Chlorocebus sabaeus GOLGA2 (Golgin A2)

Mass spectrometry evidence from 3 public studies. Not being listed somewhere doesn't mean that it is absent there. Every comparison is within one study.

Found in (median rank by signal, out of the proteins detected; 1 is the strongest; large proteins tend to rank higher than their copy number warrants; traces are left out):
Vero E6 cells [#730 of 5100 (2 studies, 470 to 980)]
Vero E6 cells (Chlorocebus sabaeus with Severe acute respiratory syndrome coronavirus 2) [#970 of 5200 (2 studies, 800 to 1100)]
COS-7 cells [#3600 of 7900 (1 study)]